Escherichia coli narU, Nitrate/nitrite transporter NarU

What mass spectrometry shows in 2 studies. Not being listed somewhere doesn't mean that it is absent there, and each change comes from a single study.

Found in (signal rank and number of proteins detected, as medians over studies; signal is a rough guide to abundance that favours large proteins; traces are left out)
biofilm | no. 1400 of 2500 (1 study)

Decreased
lon E240K suppressor vs rnpA49 parent, both at 30 C [Escherichia coli K-12 MG1655 cultures]: 1.4x (n=2)
lon E240K suppressor vs rnpA49 parent, both at 40 C [Escherichia coli K-12 MG1655 cultures]: 2.2x (n=2)